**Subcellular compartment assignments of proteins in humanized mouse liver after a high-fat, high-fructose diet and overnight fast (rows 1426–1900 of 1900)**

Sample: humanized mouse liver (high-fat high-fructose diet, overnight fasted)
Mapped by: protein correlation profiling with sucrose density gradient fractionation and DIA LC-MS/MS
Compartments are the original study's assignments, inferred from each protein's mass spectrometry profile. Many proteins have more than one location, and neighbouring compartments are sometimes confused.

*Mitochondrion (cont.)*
symbol	accession	protein	note
SIRT5	Q9NXA8	NAD-dependent protein deacylase sirtuin-5, mitochondrial	
SLC25A1	P53007	Tricarboxylate transport protein, mitochondrial	
SLC25A10	Q9UBX3	Mitochondrial dicarboxylate carrier	
SLC25A11	Q02978	Mitochondrial 2-oxoglutarate/malate carrier protein	
SLC25A12	O75746	Electrogenic aspartate/glutamate antiporter SLC25A12, mitochondrial	
SLC25A13	Q9UJS0	Electrogenic aspartate/glutamate antiporter SLC25A13, mitochondrial	
SLC25A18	Q9H1K4	Mitochondrial glutamate carrier 2	
SLC25A19	Q9HC21	Mitochondrial thiamine pyrophosphate carrier	
SLC25A20	O43772	Mitochondrial carnitine/acylcarnitine carrier protein	
SLC25A22	Q9H936	Mitochondrial glutamate carrier 1	
SLC25A24	Q6NUK1	Mitochondrial adenyl nucleotide antiporter SLC25A24	
SLC25A25	Q6KCM7	Mitochondrial adenyl nucleotide antiporter SLC25A25	
SLC25A3	Q00325	Solute carrier family 25 member 3	
SLC25A35	Q3KQZ1	Solute carrier family 25 member 35	
SLC25A42	Q86VD7	Mitochondrial coenzyme A transporter SLC25A42	
SLC25A44	Q96H78	Solute carrier family 25 member 44	
SLC25A46	Q96AG3	Mitochondrial outer membrane protein SLC25A46	
SLC25A5	P05141	ADP/ATP translocase 2	
SLC25A51	Q9H1U9	Mitochondrial nicotinamide adenine dinucleotide transporter SLC25A51	
SLC25A6	P12236	ADP/ATP translocase 3	
SLIRP	Q9GZT3	SRA stem-loop-interacting RNA-binding protein, mitochondrial	
SMIM12	Q96EX1	Small integral membrane protein 12	UniProt gives membrane
SMPDL3A	Q92484	Cyclic GMP-AMP phosphodiesterase SMPDL3A	UniProt gives secreted
SOD2	P04179	Superoxide dismutase [Mn], mitochondrial	
SPG7	Q9UQ90	Mitochondrial inner membrane m-AAA protease component paraplegin	
SPRYD4	Q8WW59	SPRY domain-containing protein 4	
SSBP1	Q04837	Single-stranded DNA-binding protein, mitochondrial	
STOML2	Q9UJZ1	Stomatin-like protein 2, mitochondrial	
SUCLA2	Q9P2R7	Succinate--CoA ligase [ADP-forming] subunit beta, mitochondrial	
SUCLG1	P53597	Succinate--CoA ligase [ADP/GDP-forming] subunit alpha, mitochondrial	
SUCLG2	Q96I99	Succinate--CoA ligase [GDP-forming] subunit beta, mitochondrial	
SUGCT	Q9HAC7	Succinyl-CoA:glutarate CoA-transferase	
SUOX	P51687	Sulfite oxidase, mitochondrial	
SUPV3L1	Q8IYB8	ATP-dependent RNA helicase SUPV3L1, mitochondrial	
SURF1	Q15526	Surfeit locus protein 1	
SYNJ2BP	P57105	Synaptojanin-2-binding protein	
TACO1	Q9BSH4	Translational activator of cytochrome c oxidase 1	
TARS2	Q9BW92	Threonine--tRNA ligase, mitochondrial	
TBRG4	Q969Z0	FAST kinase domain-containing protein 4	
TFAM	Q00059	Transcription factor A, mitochondrial	
TFB1M	Q8WVM0	Dimethyladenosine transferase 1, mitochondrial	
TFB2M	Q9H5Q4	Dimethyladenosine transferase 2, mitochondrial	
THEM4	Q5T1C6	Acyl-coenzyme A thioesterase THEM4	
THNSL1	Q8IYQ7	Threonine synthase-like 1	
TIMM10	P62072	Mitochondrial import inner membrane translocase subunit Tim10	
TIMM17A	Q99595	Mitochondrial import inner membrane translocase subunit Tim17-A	
TIMM21	Q9BVV7	Mitochondrial import inner membrane translocase subunit Tim21	
TIMM23	O14925	Mitochondrial import inner membrane translocase subunit Tim23	
TIMM29	Q9BSF4	Mitochondrial import inner membrane translocase subunit Tim29	
TIMM44	O43615	Mitochondrial import inner membrane translocase subunit TIM44	
TIMM50	Q3ZCQ8	Mitochondrial import inner membrane translocase subunit TIM50	
TIMM8B	Q9Y5J9	Mitochondrial import inner membrane translocase subunit Tim8 B	
TIMMDC1	Q9NPL8	Complex I assembly factor TIMMDC1, mitochondrial	
TK2	O00142	Thymidine kinase 2, mitochondrial	
TMEM11	P17152	Transmembrane protein 11, mitochondrial	
TMEM126A	Q9H061	Transmembrane protein 126A	
TMEM143	Q96AN5	Transmembrane protein 143	UniProt gives membrane
TMEM160	Q9NX00	Transmembrane protein 160	
TMEM223	A0PJW6	Transmembrane protein 223	
TMEM70	Q9BUB7	Transmembrane protein 70, mitochondrial	
TMLHE	Q9NVH6	Trimethyllysine dioxygenase, mitochondrial	
TOMM20	Q15388	Mitochondrial import receptor subunit TOM20 homolog	
TOMM22	Q9NS69	Mitochondrial import receptor subunit TOM22 homolog	
TOMM40	O96008	Mitochondrial import receptor subunit TOM40 homolog	
TOMM70	O94826	Mitochondrial import receptor subunit TOM70	
TRAP1	Q12931	Heat shock protein 75 kDa, mitochondrial	
TRIT1	Q9H3H1	tRNA dimethylallyltransferase	
TRMT10C	Q7L0Y3	tRNA methyltransferase 10 homolog C	
TRMT61B	Q9BVS5	tRNA (adenine(58)-N(1))-methyltransferase, mitochondrial	
TRNT1	Q96Q11	CCA tRNA nucleotidyltransferase 1, mitochondrial	
TSFM	P43897	Elongation factor Ts, mitochondrial	
TST	Q16762	Thiosulfate sulfurtransferase	
TTC19	Q6DKK2	Tetratricopeptide repeat protein 19, mitochondrial	
TUFM	P49411	Elongation factor Tu, mitochondrial	
TXN2	Q99757	Thioredoxin, mitochondrial	
TXNRD2	Q9NNW7	Thioredoxin reductase 2, mitochondrial	
UNG	P13051	Uracil-DNA glycosylase	
UQCC1	Q9NVA1	Ubiquinol-cytochrome c reductase complex assembly factor 1	
UQCRB	P14927	Cytochrome b-c1 complex subunit 7	
UQCRC1	P31930	Cytochrome b-c1 complex subunit 1, mitochondrial	
UQCRC2	P22695	Cytochrome b-c1 complex subunit 2, mitochondrial	
UQCRFS1	P47985	Cytochrome b-c1 complex subunit Rieske, mitochondrial	
UQCRH	P07919	Cytochrome b-c1 complex subunit 6, mitochondrial	
USP30	Q70CQ3	Ubiquitin carboxyl-terminal hydrolase 30	
VARS2	Q5ST30	Valine--tRNA ligase, mitochondrial	
VDAC1	P21796	Non-selective voltage-gated ion channel VDAC1	
VDAC2	P45880	Non-selective voltage-gated ion channel VDAC2	
VWA8	A3KMH1	von Willebrand factor A domain-containing protein 8	
WARS2	Q9UGM6	Tryptophan--tRNA ligase, mitochondrial	
XPNPEP3	Q9NQH7	Xaa-Pro aminopeptidase 3	
YBEY	P58557	Endoribonuclease YbeY	UniProt gives nucleus
YME1L1	Q96TA2	ATP-dependent zinc metalloprotease YME1L1	

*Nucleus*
symbol	accession	protein_name	note
ACTL6A	O96019	Actin-like protein 6A	
ADARB1	P78563	Double-stranded RNA-specific editase 1	
ADNP	Q9H2P0	Activity-dependent neuroprotector homeobox protein	
ALYREF	Q86V81	THO complex subunit 4	
API5	Q9BZZ5	Apoptosis inhibitor 5	
AQR	O60306	RNA helicase aquarius	
ATRX	P46100	Transcriptional regulator ATRX	
BANP	Q8N9N5	Protein BANP	
BAZ1B	Q9UIG0	Tyrosine-protein kinase BAZ1B	
BCAS2	O75934	Pre-mRNA-splicing factor SPF27	
BCL9L	Q86UU0	B-cell CLL/lymphoma 9-like protein	
BOP1	Q14137	Ribosome biogenesis protein BOP1	
BRIX1	Q8TDN6	Ribosome biogenesis protein BRX1 homolog	
BUB3	O43684	Mitotic checkpoint protein BUB3	
CASC3	O15234	Protein CASC3	
CCAR1	Q8IX12	Cell division cycle and apoptosis regulator protein 1	UniProt gives cytoplasm and perinuclear region
CEBPB	P17676	CCAAT/enhancer-binding protein beta	
CENPV	Q7Z7K6	Centromere protein V	
CHD2	O14647	Chromodomain-helicase-DNA-binding protein 2	
CLP1	Q92989	Polyribonucleotide 5'-hydroxyl-kinase Clp1	
CNOT7	Q9UIV1	CCR4-NOT transcription complex subunit 7	
CSTF1	Q05048	Cleavage stimulation factor subunit 1	
CSTF2	P33240	Cleavage stimulation factor subunit 2	
CTBP2	P56545	C-terminal-binding protein 2	
CTR9	Q6PD62	RNA polymerase-associated protein CTR9 homolog	
CWC22	Q9HCG8	Pre-mRNA-splicing factor CWC22 homolog	
DCAF10	Q5QP82	DDB1- and CUL4-associated factor 10	
DDX17	Q92841	Probable ATP-dependent RNA helicase DDX17	
DDX18	Q9NVP1	ATP-dependent RNA helicase DDX18	
DDX24	Q9GZR7	ATP-dependent RNA helicase DDX24	
DDX39A	O00148	ATP-dependent RNA helicase DDX39A	
DDX46	Q7L014	Probable ATP-dependent RNA helicase DDX46	
DDX5	P17844	Probable ATP-dependent RNA helicase DDX5	
DDX56	Q9NY93	Probable ATP-dependent RNA helicase DDX56	
DEK	P35659	Protein DEK	
DHX15	O43143	ATP-dependent RNA helicase DHX15	
DHX9	Q08211	ATP-dependent RNA helicase A	
DTX3L	Q8TDB6	E3 ubiquitin-protein ligase DTX3L	
EFTUD2	Q15029	116 kDa U5 small nuclear ribonucleoprotein component	
EIF4A3	P38919	Eukaryotic initiation factor 4A-III	
ERCC2	P18074	General transcription and DNA repair factor IIH helicase subunit XPD	
ERH	P84090	Enhancer of rudimentary homolog	
ETV6	P41212	Transcription factor ETV6	
EXOSC4	E9PI41	Exosome complex component RRP41	
EXOSC9	Q06265	Exosome complex component RRP45	
FAM98B	Q52LJ0	Protein FAM98B	
FBL	P22087	rRNA 2'-O-methyltransferase fibrillarin	
FNBP4	Q8N3X1	Formin-binding protein 4	
FOXK1	P85037	Forkhead box protein K1	
FTSJ3	Q8IY81	pre-rRNA 2'-O-ribose RNA methyltransferase FTSJ3	
GAR1	Q9NY12	H/ACA ribonucleoprotein complex subunit 1	
GPATCH8	Q9UKJ3	G patch domain-containing protein 8	
GTF2F2	P13984	General transcription factor IIF subunit 2	
GTF2I	P78347	General transcription factor II-I	
GTF3C3	Q9Y5Q9	General transcription factor 3C polypeptide 3	
GTPBP4	Q9BZE4	GTP-binding protein 4	
H1-0	P07305	Histone H1.0	
H1-10	Q92522	Histone H1.10	
H1-4	P10412	Histone H1.4	
H1-5	P16401	Histone H1.5	
HCFC1	P51610	Host cell factor 1	
HDAC1	Q13547	Histone deacetylase 1	
HDAC2	Q92769	Histone deacetylase 2	
HDGFL2	Q7Z4V5	Hepatoma-derived growth factor-related protein 2	
HLTF	Q14527	Helicase-like transcription factor	
HMG20A	Q9NP66	High mobility group protein 20A	
HMGN2	P05204	Non-histone chromosomal protein HMG-17	
HNRNPA0	Q13151	Heterogeneous nuclear ribonucleoprotein A0	
HNRNPA1	P09651	Heterogeneous nuclear ribonucleoprotein A1	
HNRNPA2B1	P22626	Heterogeneous nuclear ribonucleoproteins A2/B1	
HNRNPA3	P51991	Heterogeneous nuclear ribonucleoprotein A3	
HNRNPAB	D6R9P3	Heterogeneous nuclear ribonucleoprotein A/B	
HNRNPC	P07910	Heterogeneous nuclear ribonucleoproteins C1/C2	
HNRNPDL	O14979	Heterogeneous nuclear ribonucleoprotein D-like	
HNRNPH3	P31942	Heterogeneous nuclear ribonucleoprotein H3	
HNRNPL	A0A3B3ITJ4	Heterogeneous nuclear ribonucleoprotein L	
HNRNPU	Q00839	Heterogeneous nuclear ribonucleoprotein U	
HNRNPUL1	Q9BUJ2	Heterogeneous nuclear ribonucleoprotein U-like protein 1	
HNRNPUL2	Q1KMD3	Heterogeneous nuclear ribonucleoprotein U-like protein 2	
HP1BP3	Q5SSJ5	Heterochromatin protein 1-binding protein 3	
HTATSF1	O43719	17S U2 SnRNP complex component HTATSF1	
ILF2	Q12905	Interleukin enhancer-binding factor 2	
ILF3	Q12906	Interleukin enhancer-binding factor 3	
INTS3	Q68E01	Integrator complex subunit 3	
INTS6	Q9UL03	Integrator complex subunit 6	
IRF2BP2	Q7Z5L9	Interferon regulatory factor 2-binding protein 2	
IWS1	Q96ST2	Protein IWS1 homolog	
KDM1A	O60341	Lysine-specific histone demethylase 1A	
KDM3B	Q7LBC6	Lysine-specific demethylase 3B	
KHDRBS1	Q07666	KH domain-containing, RNA-binding, signal transduction-associated protein 1	
KHDRBS3	O75525	KH domain-containing, RNA-binding, signal transduction-associated protein 3	
LARP7	Q4G0J3	La-related protein 7	
LEO1	Q8WVC0	RNA polymerase-associated protein LEO1	
LMNA	P02545	Prelamin-A/C	
LMNB1	P20700	Lamin-B1	
LMNB2	Q03252	Lamin-B2	
LRRC41	Q15345	Leucine-rich repeat-containing protein 41	
LYAR	Q9NX58	Cell growth-regulating nucleolar protein	
MACROH2A2	Q9P0M6	Core histone macro-H2A.2	
MAGOH/MAGOHB	P61326	Protein mago nashi homolog	
MAPK12	P53778	Mitogen-activated protein kinase 12	
MATR3	P43243	Matrin-3	
MCM2	P49736	DNA replication licensing factor MCM2	
MED1	Q15648	Mediator of RNA polymerase II transcription subunit 1	
MED23	Q9ULK4	Mediator of RNA polymerase II transcription subunit 23	
MED4	Q9NPJ6	Mediator of RNA polymerase II transcription subunit 4	
MORF4L1	Q9UBU8	Mortality factor 4-like protein 1	
MRE11	P49959	Double-strand break repair protein MRE11	
MTA2	O94776	Metastasis-associated protein MTA2	
MTREX	P42285	Exosome RNA helicase MTR4	
MYBBP1A	Q9BQG0	Myb-binding protein 1A	
NBN	O60934	Nibrin	
NELFA	Q9H3P2	Negative elongation factor A	
NFAT5	O94916	Nuclear factor of activated T-cells 5	
NFIA	Q12857	Nuclear factor 1 A-type	
NFIB	O00712	Nuclear factor 1 B-type	
NFIC	P08651	Nuclear factor 1 C-type	
NFIX	Q14938	Nuclear factor 1 X-type	
NIPBL	Q6KC79	Nipped-B-like protein	
NOC3L	Q8WTT2	Nucleolar complex protein 3 homolog	
NOC4L	Q9BVI4	Nucleolar complex protein 4 homolog	
NOLC1	Q14978	Nucleolar and coiled-body phosphoprotein 1	
NONO	Q15233	Non-POU domain-containing octamer-binding protein	
NOP10	Q9NPE3	H/ACA ribonucleoprotein complex subunit 3	
NOP2	P46087	28S rRNA (cytosine(4447)-C(5))-methyltransferase	
NOP56	O00567	Nucleolar protein 56	
NPM1	P06748	Nucleophosmin	
NRM	Q8IXM6	Nurim	
NSMCE4A	Q9NXX6	Non-structural maintenance of chromosomes element 4 homolog A	
NUDT15	Q9NV35	Nucleotide triphosphate diphosphatase NUDT15	
NUP107	P57740	Nuclear pore complex protein Nup107	
NUP155	O75694	Nuclear pore complex protein Nup155	
NUP160	Q12769	Nuclear pore complex protein Nup160	
NUP188	Q5SRE5	Nucleoporin NUP188	
NUP50	Q9UKX7	Nuclear pore complex protein Nup50	
NUP85	Q9BW27	Nuclear pore complex protein Nup85	
NUP93	Q8N1F7	Nuclear pore complex protein Nup93	
NUP98	P52948	Nuclear pore complex protein Nup98-Nup96	
NXF1	Q9UBU9	Nuclear RNA export factor 1	
PAF1	Q8N7H5	RNA polymerase II-associated factor 1 homolog	
PBRM1	Q86U86	Protein polybromo-1	
PDS5A	Q29RF7	Sister chromatid cohesion protein PDS5 homolog A	
PDS5B	Q9NTI5	Sister chromatid cohesion protein PDS5 homolog B	
PELP1	Q8IZL8	Proline-, glutamic acid- and leucine-rich protein 1	
PHC2	Q8IXK0	Polyhomeotic-like protein 2	
PHF5A	Q7RTV0	PHD finger-like domain-containing protein 5A	
PLRG1	O43660	Pleiotropic regulator 1	
PLSCR1	O15162	Phospholipid scramblase 1	
POLR2H	P52434	DNA-directed RNA polymerases I, II, and III subunit RPABC3	
POLR3A	O14802	DNA-directed RNA polymerase III subunit RPC1	
POLR3E	Q9NVU0	DNA-directed RNA polymerase III subunit RPC5	
POP1	Q99575	Ribonucleases P/MRP protein subunit POP1	
POP4	O95707	Ribonuclease P protein subunit p29	
POP7	O75817	Ribonuclease P protein subunit p20	
PPIG	Q13427	Peptidyl-prolyl cis-trans isomerase G	
PPP4R3A	Q6IN85	Serine/threonine-protein phosphatase 4 regulatory subunit 3A	
PRKDC	P78527	DNA-dependent protein kinase catalytic subunit	
PRP4K	Q13523	Serine/threonine-protein kinase PRP4 homolog	
PRPF19	Q9UMS4	Pre-mRNA-processing factor 19	
PRPF31	Q8WWY3	U4/U6 small nuclear ribonucleoprotein Prp31	
PRPF4	O43172	U4/U6 small nuclear ribonucleoprotein Prp4	
PRPF40A	O75400	Pre-mRNA-processing factor 40 homolog A	
PRPF6	O94906	Pre-mRNA-processing factor 6	
PRPF8	Q6P2Q9	Pre-mRNA-processing-splicing factor 8	
PSPC1	Q8WXF1	Paraspeckle component 1	
RAD50	Q92878	DNA repair protein RAD50	
RALY	Q9UKM9	RNA-binding protein Raly	
RANBP2	P49792	E3 SUMO-protein ligase RanBP2	
RANGAP1	P46060	Ran GTPase-activating protein 1	
RBBP4	Q09028	Histone-binding protein RBBP4	
RBFOX2	O43251	RNA binding protein fox-1 homolog 2	
RBM10	P98175	RNA-binding protein 10	
RBM14	Q96PK6	RNA-binding protein 14	
RBM15	Q96T37	RNA-binding protein 15	
RBM17	Q96I25	Splicing factor 45	
RBM22	Q9NW64	Pre-mRNA-splicing factor RBM22	
RBM25	P49756	RNA-binding protein 25	
RBM26	Q5T8P6	RNA-binding protein 26	
RBM28	Q9NW13	RNA-binding protein 28	
RBM39	Q14498	RNA-binding protein 39	
RBMX	P38159	RNA-binding motif protein, X chromosome	
RBMXL1	Q96E39	RNA binding motif protein, X-linked-like-1	
RCC1	P18754	Regulator of chromosome condensation	
RCOR1	Q9UKL0	REST corepressor 1	
RFC3	P40938	Replication factor C subunit 3	
RFC4	P35249	Replication factor C subunit 4	
RIF1	Q5UIP0	Telomere-associated protein RIF1	
RPF2	Q9H7B2	Ribosome production factor 2 homolog	
RPP30	P78346	Ribonuclease P protein subunit p30	
RRP8	O43159	Ribosomal RNA-processing protein 8	
RRP9	O43818	U3 small nucleolar RNA-interacting protein 2	
SAFB	Q15424	Scaffold attachment factor B1	
SAFB2	Q14151	Scaffold attachment factor B2	
SART1	O43290	U4/U6.U5 tri-snRNP-associated protein 1	
SART3	Q15020	Spliceosome associated factor 3, U4/U6 recycling protein	
SCAF11	Q99590	Protein SCAF11	
SCAF4	O95104	SR-related and CTD-associated factor 4	
SENP8	Q96LD8	Sentrin-specific protease 8	
SF3A1	Q15459	Splicing factor 3A subunit 1	
SF3A2	Q15428	Splicing factor 3A subunit 2	
SF3A3	Q12874	Splicing factor 3A subunit 3	
SF3B1	O75533	Splicing factor 3B subunit 1	
SF3B2	Q13435	Splicing factor 3B subunit 2	
SF3B3	Q15393	Splicing factor 3B subunit 3	
SFPQ	P23246	Splicing factor, proline- and glutamine-rich	
SIN3A	Q96ST3	Paired amphipathic helix protein Sin3a	
SLC4A1AP	Q9BWU0	Kanadaptin	
SMARCA1	P28370	SWI/SNF-related matrix-associated actin-dependent regulator of chromatin subfamily A member 1	
SMARCA4	P51532	SWI/SNF-related matrix-associated actin-dependent regulator of chromatin subfamily A member 4	
SMARCA5	O60264	SWI/SNF-related matrix-associated actin-dependent regulator of chromatin subfamily A member 5	
SMARCE1	Q969G3	SWI/SNF-related matrix-associated actin-dependent regulator of chromatin subfamily E member 1	
SMPD4	Q9NXE4	Sphingomyelin phosphodiesterase 4	
SNRNP200	O75643	U5 small nuclear ribonucleoprotein 200 kDa helicase	
SNRPA	M0R2B8	U1 small nuclear ribonucleoprotein A	
SNRPA1	P09661	U2 small nuclear ribonucleoprotein A'	
SNRPB/SNRPN	P14678	Small nuclear ribonucleoprotein-associated proteins B and B'	
SNRPC	P09234	U1 small nuclear ribonucleoprotein C	
SNRPD3	P62318	Small nuclear ribonucleoprotein Sm D3	
SNW1	Q13573	SNW domain-containing protein 1	
SRRT	Q9BXP5	Serrate RNA effector molecule homolog	
SRSF1	Q07955	Serine/arginine-rich splicing factor 1	
SRSF10	O75494	Serine/arginine-rich splicing factor 10	
SRSF11	Q05519	Serine/arginine-rich splicing factor 11	
SRSF7	Q16629	Serine/arginine-rich splicing factor 7	
SRSF9	Q13242	Serine/arginine-rich splicing factor 9	
SUN1	O94901	SUN domain-containing protein 1	
SUN2	Q9UH99	SUN domain-containing protein 2	
SUPT6H	Q7KZ85	Transcription elongation factor SPT6	
TARBP2	Q15633	RISC-loading complex subunit TARBP2	
TBL3	Q12788	Transducin beta-like protein 3	
TCERG1	O14776	Transcription elongation regulator 1	
TEX10	Q9NXF1	Testis-expressed protein 10	
THOC3	Q96J01	THO complex subunit 3	
TMPO	G5E972	Thymopoietin	
TOP2B	Q02880	DNA topoisomerase 2-beta	
TOR1AIP1	Q5JTV8	Torsin-1A-interacting protein 1	
TRA2A	Q13595	Transformer-2 protein homolog alpha	
TRA2B	P62995	Transformer-2 protein homolog beta	
TRIM28	Q13263	Transcription intermediary factor 1-beta	
TRMT1L	Q7Z2T5	tRNA (guanine(27)-N(2))-dimethyltransferase	
TRMT6	Q9UJA5	tRNA (adenine(58)-N(1))-methyltransferase non-catalytic subunit TRM6	
U2SURP	O15042	U2 snRNP-associated SURP motif-containing protein	
USP39	A0A087X1B2	Ubiquitin carboxyl-terminal hydrolase 39	
WDR18	Q9BV38	WD repeat-containing protein 18	
WDR46	O15213	WD repeat-containing protein 46	
WDR5	P61964	WD repeat-containing protein 5	
WDR55	Q9H6Y2	WD repeat-containing protein 55	
XRN2	Q9H0D6	5'-3' exoribonuclease 2	
YEATS4	O95619	YEATS domain-containing protein 4	
ZBTB20	Q9HC78	Zinc finger and BTB domain-containing protein 20	
ZC3H14	Q6PJT7	Zinc finger CCCH domain-containing protein 14	
ZFR	Q96KR1	Zinc finger RNA-binding protein	
ZHX1	Q9UKY1	Zinc fingers and homeoboxes protein 1	
ZKSCAN1	P17029	Zinc finger protein with KRAB and SCAN domains 1	
ZNF207	O43670	BUB3-interacting and GLEBS motif-containing protein ZNF207	

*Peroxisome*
gene	accession	name
ABCD2	Q9UBJ2	ATP-binding cassette sub-family D member 2
ABCD3	P28288	ATP-binding cassette sub-family D member 3
ACAA1	P09110	3-ketoacyl-CoA thiolase, peroxisomal
ACAD11	Q709F0	Acyl-CoA dehydrogenase family member 11
ACOT8	O14734	Acyl-coenzyme A thioesterase 8
ACOX1	Q15067	Peroxisomal acyl-coenzyme A oxidase 1
ACOX2	Q99424	Peroxisomal acyl-coenzyme A oxidase 2
ACOX3	O15254	Peroxisomal acyl-coenzyme A oxidase 3
AGPS	O00116	Alkyldihydroxyacetonephosphate synthase, peroxisomal
AMACR	Q9UHK6	Alpha-methylacyl-CoA racemase
CAT	P04040	Catalase
EHHADH	Q08426	Peroxisomal bifunctional enzyme
HACL1	Q9UJ83	2-hydroxyacyl-CoA lyase 1
HSD17B4	P51659	Peroxisomal multifunctional enzyme type 2
PEX11B	O96011	Peroxisomal membrane protein 11B
PEX14	O75381	Peroxisomal membrane protein PEX14
PHYH	O14832	Phytanoyl-CoA dioxygenase, peroxisomal
PXMP2	Q9NR77	Peroxisomal membrane protein 2
TMEM135	Q86UB9	Transmembrane protein 135

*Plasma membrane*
gene_name	protein_id	protein_name	note
ABHD3	Q8WU67	Phospholipase ABHD3	
ADAM17	P78536	Disintegrin and metalloproteinase domain-containing protein 17	
ADIPOR2	Q86V24	Adiponectin receptor protein 2	
ALPL	P05186	Alkaline phosphatase, tissue-nonspecific isozyme	
ANKRD35	Q8N283	Ankyrin repeat domain-containing protein 35	
ANPEP	P15144	Aminopeptidase N	
ATP1A1	P05023	Sodium/potassium-transporting ATPase subunit alpha-1	
ATP2B4	P23634	Plasma membrane calcium-transporting ATPase 4	
ATRN	O75882	Attractin	
AZGP1	P25311	Zinc-alpha-2-glycoprotein	
BSG	P35613	Basigin	
BTN2A1	Q7KYR7	Butyrophilin subfamily 2 member A1	
CASK	O14936	Peripheral plasma membrane protein CASK	
CAVIN1	Q6NZI2	Caveolae-associated protein 1	
CD151	P48509	CD151 antigen	
CD276	Q5ZPR3	CD276 antigen	
CD36	P16671	Platelet glycoprotein 4	
CD59	P13987	CD59 glycoprotein	
CD63	P08962	CD63 antigen	
CD82	P27701	CD82 antigen	
CDH13	P55290	Cadherin-13	
CHMP6	Q96FZ7	Charged multivesicular body protein 6	UniProt gives endomembrane system and endosome membrane
CNST	Q6PJW8	Consortin	
COL6A1	P12109	Collagen alpha-1(VI) chain	
COL6A2	P12110	Collagen alpha-2(VI) chain	
CPM	P14384	Carboxypeptidase M	
CTNNB1	P35222	Catenin beta-1	
CTNND1	O60716	Catenin delta-1	
DAG1	Q14118	Dystroglycan 1	
DCUN1D3	Q8IWE4	DCN1-like protein 3	
DLG1	Q12959	Disks large homolog 1	
EFNB1	P98172	Ephrin-B1	
EFR3A	Q14156	Protein EFR3 homolog A	
EGFR	P00533	Epidermal growth factor receptor	
EPB41L1	Q9H4G0	Band 4.1-like protein 1	UniProt gives cytoplasm and cytoskeleton
EPB41L2	O43491	Band 4.1-like protein 2	
FADS2	O95864	Acyl-CoA 6-desaturase	UniProt gives endoplasmic reticulum
FAM120A	Q9NZB2	Constitutive coactivator of PPAR-gamma-like protein 1	
FAS	P25445	Tumor necrosis factor receptor superfamily member 6	
G3BP1	Q13283	Ras GTPase-activating protein-binding protein 1	UniProt gives cytoplasm and cytosol
GGT5	P36269	Glutathione hydrolase 5 proenzyme	
GNA11	P29992	Guanine nucleotide-binding protein subunit alpha-11	
GNA13	Q14344	Guanine nucleotide-binding protein subunit alpha-13	
GNAI1	P63096	Guanine nucleotide-binding protein G(i) subunit alpha-1	
GNAI2	P04899	Guanine nucleotide-binding protein G(i) subunit alpha-2	
GNAQ	B1AM21	G protein subunit alpha q	
GNAS	A0A590UJ46	GNAS complex locus	
GNB1	P62873	Guanine nucleotide-binding protein G(I)/G(S)/G(T) subunit beta-1	
GNB2	P62879	Guanine nucleotide-binding protein G(I)/G(S)/G(T) subunit beta-2	
GPC1	P35052	Glypican-1	
HLA-A	P04439	HLA class I histocompatibility antigen, A alpha chain	
HLA-B	P01889	HLA class I histocompatibility antigen, B alpha chain	
HRAS	P01112	GTPase HRas	
IGSF8	Q969P0	Immunoglobulin superfamily member 8	
ITGA6	P23229	Integrin alpha-6	
ITGA7	Q13683	Integrin alpha-7	
ITGAV	P06756	Integrin alpha-V	
ITGB5	P18084	Integrin beta-5	
ITPRID2	P28290	Protein ITPRID2	UniProt gives cytoplasm
LAMA2	P24043	Laminin subunit alpha-2	
LAMP1	P11279	Lysosome-associated membrane glycoprotein 1	
LAMTOR1	Q6IAA8	Ragulator complex protein LAMTOR1	UniProt gives lysosome and late endosome membrane
LGALS8	O00214	Galectin-8	UniProt gives cytoplasmic vesicle and cytoplasm
LIN7C	Q9NUP9	Protein lin-7 homolog C	
MFSD1	Q9H3U5	Lysosomal dipeptide transporter MFSD1	UniProt gives lysosome
MFSD9	Q8NBP5	Major facilitator superfamily domain-containing protein 9	
MMP15	P51511	Matrix metalloproteinase-15	
MPP7	Q5T2T1	MAGUK p55 subfamily member 7	
MPZL1	O95297	Myelin protein zero-like protein 1	
NOTCH2	A0A1W2PQQ5	Notch receptor 2	
PIK3C2A	O00443	Phosphatidylinositol 4-phosphate 3-kinase C2 domain-containing subunit alpha	
PLXNA2	O75051	Plexin-A2	
PLXNB1	O43157	Plexin-B1	
PLXNB2	O15031	Plexin-B2	
PPL	O60437	Periplakin	
PPP1R9B	Q96SB3	Neurabin-2	
PTGFRN	Q9P2B2	Prostaglandin F2 receptor negative regulator	UniProt gives endoplasmic reticulum and Golgi
PTPRA	P18433	Receptor-type tyrosine-protein phosphatase alpha	
PTPRK	Q15262	Receptor-type tyrosine-protein phosphatase kappa	
RAB33B	Q9H082	Ras-related protein Rab-33B	UniProt gives Golgi and preautophagosomal structure membrane
RAB43	Q86YS6	Ras-related protein Rab-43	UniProt gives cytoplasmic vesicle and phagosome
RAB8B	Q92930	Ras-related protein Rab-8B	
RALA	P11233	Ras-related protein Ral-A	
RALB	P11234	Ras-related protein Ral-B	
RAP1A	P62834	Ras-related protein Rap-1A	
RAP2B	P61225	Ras-related protein Rap-2b	UniProt gives recycling endosome membrane
RASA3	Q14644	Ras GTPase-activating protein 3	
RFTN1	Q14699	Raftlin	
RRAS	P10301	Ras-related protein R-Ras	
SERPINC1	P01008	Antithrombin-III	
SLC12A2	P55011	Solute carrier family 12 member 2	
SLC16A1	P53985	Monocarboxylate transporter 1	
SLC16A7	O60669	Monocarboxylate transporter 2	
SLC17A5	Q9NRA2	Sialin	
SLC27A1	Q6PCB7	Long-chain fatty acid transport protein 1	
SLC38A10	Q9HBR0	Solute carrier family 38 member 10	
SLC3A2	P08195	Amino acid transporter heavy chain SLC3A2	
SLC44A1	Q8WWI5	Choline transporter-like protein 1	
SNAP23	O00161	Synaptosomal-associated protein 23	
SNTB1	Q13884	Beta-1-syntrophin	
SNTB2	Q13425	Beta-2-syntrophin	
SPARC	P09486	SPARC	
STX2	P32856	Syntaxin-2	
STX4	Q12846	Syntaxin-4	
STXBP3	O00186	Syntaxin-binding protein 3	
TCIRG1	Q13488	V-type proton ATPase 116 kDa subunit a 3	
UBTD2	Q8WUN7	Ubiquitin domain-containing protein 2	UniProt gives cytoplasm
UTRN	P46939	Utrophin	
ZDHHC5	Q9C0B5	Palmitoyltransferase ZDHHC5	